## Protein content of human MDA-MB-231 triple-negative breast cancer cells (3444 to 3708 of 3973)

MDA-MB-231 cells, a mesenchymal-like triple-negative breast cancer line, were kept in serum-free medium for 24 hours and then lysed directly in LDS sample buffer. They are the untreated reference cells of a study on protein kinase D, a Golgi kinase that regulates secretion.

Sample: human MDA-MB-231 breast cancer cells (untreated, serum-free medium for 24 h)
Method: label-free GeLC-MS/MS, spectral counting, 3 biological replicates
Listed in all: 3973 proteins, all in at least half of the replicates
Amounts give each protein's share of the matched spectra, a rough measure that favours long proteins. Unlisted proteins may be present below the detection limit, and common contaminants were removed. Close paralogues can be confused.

3444. GSKIP | 30 ppm
3445. ELOVL1 | 30 ppm
3446. TASOR | 30 ppm
3447. TRIP13 | 30 ppm
3448. SMYD5 | 30 ppm, seen in 2 of 3
3449. GLMP | 30 ppm, seen in 2 of 3
3450. YRDC | 30 ppm, seen in 2 of 3
3451. PDPK1/PDPK2P | 30 ppm, seen in 2 of 3
3452. TMEM65 | 30 ppm, seen in 2 of 3
3453. PCDH7 | 30 ppm
3454. DDX56 | 30 ppm
3455. PWP2 | 30 ppm
3456. ARHGAP12 | 30 ppm
3457. CDH11 | 30 ppm
3458. TCIRG1 | 30 ppm
3459. DVL2 | 30 ppm
3460. INTS6/INTS6L | 30 ppm
3461. CNOT10 | 30 ppm
3462. USP34 | 30 ppm
3463. EMC4 | 30 ppm
3464. ARFGEF1 | 30 ppm
3465. RALGAPB | 30 ppm
3466. RGS10 | 30 ppm
3467. MED1 | 30 ppm
3468. OTUD4 | 30 ppm
3469. DYSF | 30 ppm
3470. MIOS | 30 ppm
3471. TIMM22 | 30 ppm
3472. NT5C | 30 ppm
3473. RPS19BP1 | 30 ppm
3474. POU2F1/POU2F3/POU2F2 | 30 ppm
3475. GM2A | 30 ppm
3476. XRN1 | 30 ppm
3477. BLTP3A | 30 ppm
3478. CHCHD1 | 30 ppm
3479. DTX3L | 30 ppm
3480. THUMPD3 | 30 ppm
3481. LCLAT1 | 30 ppm
3482. PDZD11 | 30 ppm
3483. RRAGA/RRAGB | 30 ppm
3484. RBL1 | 30 ppm
3485. ZFPL1 | 30 ppm
3486. TNFAIP8 | 29 ppm
3487. ELF1 | 29 ppm
3488. IL6ST | 29 ppm
3489. PLCD3 | 29 ppm
3490. NADK2 | 29 ppm
3491. PLRG1 | 29 ppm
3492. NSD2 | 29 ppm
3493. PHLDB2 | 29 ppm
3494. GYG1 | 29 ppm
3495. SDF2L1 | 29 ppm
3496. FUCA2 | 29 ppm
3497. ARHGAP27 | 29 ppm
3498. PRPS1 | 29 ppm
3499. NUDT3 | 29 ppm
3500. MFF | 29 ppm
3501. ZFYVE16 | 29 ppm
3502. CDC34 | 29 ppm
3503. CLU | 29 ppm
3504. MPHOSPH6 | 29 ppm
3505. INPP1 | 29 ppm
3506. TTC17 | 29 ppm
3507. GGA2 | 29 ppm
3508. SPIN1/SPIN3 | 29 ppm
3509. SYNE3 | 29 ppm
3510. MIF4GD | 29 ppm
3511. WDR74 | 29 ppm
3512. VANGL1 | 29 ppm
3513. SLC39A10 | 29 ppm
3514. ABI2 | 29 ppm
3515. SLC43A3 | 29 ppm
3516. GLRX5 | 29 ppm
3517. ATP6V1D | 29 ppm
3518. SOWAHC | 29 ppm
3519. NOP53 | 29 ppm
3520. GTF3C1 | 29 ppm
3521. CBX8/CBX6 | 29 ppm
3522. NUDT15 | 29 ppm
3523. PJA2 | 29 ppm
3524. BDH1 | 29 ppm
3525. H2AX/H2AC1 | 29 ppm, seen in 2 of 3
3526. NIPBL | 29 ppm, seen in 2 of 3
3527. SLMAP | 29 ppm, seen in 2 of 3
3528. FAM241B | 29 ppm
3529. MCRIP1 | 29 ppm
3530. VIRMA | 29 ppm
3531. PLAAT3 | 29 ppm
3532. ARHGAP21 | 29 ppm
3533. TPMT | 29 ppm
3534. NFXL1 | 29 ppm
3535. FBXO22 | 29 ppm
3536. AP1S2 | 29 ppm
3537. RABGGTB | 29 ppm
3538. TRADD | 29 ppm
3539. CEP131 | 29 ppm
3540. BLOC1S1 | 29 ppm
3541. TMBIM1 | 29 ppm
3542. KCTD5 | 29 ppm
3543. LSM1 | 29 ppm
3544. SAP30 | 29 ppm
3545. TPCN1 | 29 ppm
3546. SIRT3 | 29 ppm
3547. NMI | 29 ppm
3548. C12orf57 | 29 ppm
3549. SLC2A6 | 29 ppm
3550. LSM3 | 29 ppm
3551. NDUFA7 | 29 ppm
3552. PRR14L | 29 ppm
3553. RAB13 | 29 ppm
3554. LHPP | 29 ppm
3555. ZNF22 | 29 ppm
3556. SMARCA2 | 29 ppm
3557. TSEN34 | 29 ppm
3558. STAU2 | 29 ppm
3559. RHOC | 29 ppm
3560. VPS39 | 29 ppm
3561. AKAP10 | 29 ppm
3562. MRPL24 | 29 ppm
3563. PIR | 29 ppm
3564. NIPSNAP2 | 29 ppm
3565. ISOC2 | 29 ppm
3566. FAM136A | 29 ppm
3567. HIP1 | 29 ppm
3568. FAR1 | 29 ppm
3569. SMARCA1 | 29 ppm
3570. CIRBP | 29 ppm
3571. DNAJC17 | 29 ppm
3572. SSH3 | 29 ppm
3573. ACAP2 | 29 ppm
3574. NDUFS4 | 29 ppm
3575. DCTN5 | 29 ppm
3576. RNASEH2A | 29 ppm
3577. SLC12A2/SLC12A1 | 29 ppm
3578. MOV10 | 29 ppm
3579. MRPS33 | 29 ppm
3580. NSMCE1 | 29 ppm
3581. ADAM15 | 29 ppm
3582. SPC25 | 29 ppm
3583. SPC24 | 29 ppm
3584. RRP1 | 29 ppm
3585. MYO5C | 29 ppm
3586. USP13 | 29 ppm
3587. PSMB10 | 29 ppm
3588. HDGFL3 | 29 ppm
3589. CLCN7 | 29 ppm
3590. EPB41 | 29 ppm
3591. RUFY2 | 29 ppm
3592. OCRL | 29 ppm
3593. COMMD10 | 29 ppm
3594. TDRKH | 29 ppm, seen in 2 of 3
3595. RRS1 | 29 ppm, seen in 2 of 3
3596. CFAP47 | 29 ppm, seen in 2 of 3
3597. CDK17 | 29 ppm, seen in 2 of 3
3598. WASH3P/WASH2P/WASH6P/… | 29 ppm, seen in 2 of 3
3599. MRPS10 | 29 ppm, seen in 2 of 3
3600. COX20 | 29 ppm, seen in 2 of 3
3601. ITPR2 | 29 ppm, seen in 2 of 3
3602. MAEA | 29 ppm, seen in 2 of 3
3603. KMT2A | 29 ppm, seen in 2 of 3
3604. MAN2B1 | 29 ppm, seen in 2 of 3
3605. SH3BP1 | 29 ppm, seen in 2 of 3
3606. ALDH3A1 | 29 ppm, seen in 2 of 3
3607. ATM | 29 ppm, seen in 2 of 3
3608. SNX27 | 29 ppm, seen in 2 of 3
3609. PCIF1 | 29 ppm, seen in 2 of 3
3610. DDX55 | 28 ppm
3611. GGT2P/GGT3P/GGT1/… | 28 ppm
3612. KIAA2013 | 28 ppm
3613. NUDCD3 | 28 ppm
3614. CISD1 | 28 ppm
3615. ZNF217 | 28 ppm
3616. UBQLN2 | 28 ppm
3617. NUP35 | 28 ppm
3618. GGCX | 28 ppm
3619. CCDC9B | 28 ppm
3620. MEPCE | 28 ppm
3621. MGAT2 | 28 ppm
3622. EPM2AIP1 | 28 ppm
3623. PIGT | 28 ppm
3624. SNX33 | 28 ppm
3625. CYBA | 28 ppm
3626. SMAP1 | 28 ppm
3627. RAB22A | 28 ppm, seen in 2 of 3
3628. PSMB9 | 28 ppm, seen in 2 of 3
3629. NDUFS5 | 28 ppm, seen in 2 of 3
3630. CA2 | 28 ppm, seen in 2 of 3
3631. UBE2L6 | 28 ppm, seen in 2 of 3
3632. TRIM26 | 28 ppm, seen in 2 of 3
3633. COIL | 28 ppm, seen in 2 of 3
3634. SCARB1 | 28 ppm, seen in 2 of 3
3635. ALG2 | 27 ppm, seen in 2 of 3
3636. TOE1 | 27 ppm, seen in 2 of 3
3637. TXLNG | 27 ppm, seen in 2 of 3
3638. TTI1 | 27 ppm, seen in 2 of 3
3639. UTP4 | 27 ppm, seen in 2 of 3
3640. IWS1 | 27 ppm, seen in 2 of 3
3641. NSUN5/NSUN5P2/NSUN5P1 | 25 ppm, seen in 2 of 3
3642. TP53BP2 | 25 ppm, seen in 2 of 3
3643. EMC6 | 25 ppm, seen in 2 of 3
3644. MORF4L1 | 25 ppm, seen in 2 of 3
3645. PPCDC | 25 ppm, seen in 2 of 3
3646. MYLK | 25 ppm, seen in 2 of 3
3647. UNC119B | 25 ppm, seen in 2 of 3
3648. NQO1 | 25 ppm, seen in 2 of 3
3649. GPATCH8 | 25 ppm, seen in 2 of 3
3650. SERINC1 | 25 ppm, seen in 2 of 3
3651. BORCS6 | 25 ppm, seen in 2 of 3
3652. OSMR | 25 ppm, seen in 2 of 3
3653. QTRT2 | 25 ppm, seen in 2 of 3
3654. AATF | 24 ppm, seen in 2 of 3
3655. TMEM263 | 24 ppm, seen in 2 of 3
3656. RIOX2 | 24 ppm, seen in 2 of 3
3657. SHCBP1 | 24 ppm, seen in 2 of 3
3658. SPAG5 | 24 ppm, seen in 2 of 3
3659. WWC1 | 24 ppm, seen in 2 of 3
3660. HEG1 | 24 ppm, seen in 2 of 3
3661. GMFG | 24 ppm, seen in 2 of 3
3662. EZH2 | 24 ppm, seen in 2 of 3
3663. NSA2 | 24 ppm, seen in 2 of 3
3664. WDR47 | 24 ppm, seen in 2 of 3
3665. ARAF | 24 ppm
3666. ERRFI1 | 24 ppm
3667. NME6 | 24 ppm
3668. UBE2Q1/UBE2Q2 | 24 ppm
3669. MED29 | 24 ppm
3670. TMBIM6 | 24 ppm
3671. LYZ | 24 ppm
3672. RIDA | 24 ppm
3673. TTK | 24 ppm
3674. INO80C | 24 ppm
3675. TGOLN2 | 24 ppm
3676. PIK3CB/PIK3CD | 24 ppm
3677. TMEM59 | 24 ppm
3678. MSI2 | 24 ppm
3679. NUSAP1 | 24 ppm
3680. WDR13 | 24 ppm
3681. CASP4/CASP5 | 24 ppm
3682. SMARCC1 | 24 ppm
3683. FTSJ1 | 24 ppm
3684. STX10 | 24 ppm
3685. PWP1 | 24 ppm
3686. CHKA | 24 ppm
3687. AGTPBP1 | 24 ppm
3688. MAP3K7 | 24 ppm
3689. FASTKD5 | 24 ppm
3690. VAMP7 | 24 ppm
3691. SURF6 | 24 ppm
3692. SAP30BP | 24 ppm
3693. ZC3H7A | 24 ppm
3694. IGBP1 | 24 ppm
3695. C11orf68 | 24 ppm
3696. B4GALT1 | 24 ppm
3697. ARID2 | 24 ppm
3698. TAX1BP1 | 24 ppm
3699. TARS2 | 24 ppm
3700. RNF2 | 24 ppm
3701. HSD17B7 | 24 ppm
3702. KIDINS220 | 24 ppm
3703. STAT5B | 24 ppm
3704. MRPS31 | 24 ppm
3705. PRIM1 | 24 ppm
3706. STUB1 | 24 ppm
3707. RCL1 | 24 ppm
3708. TNFRSF10B | 24 ppm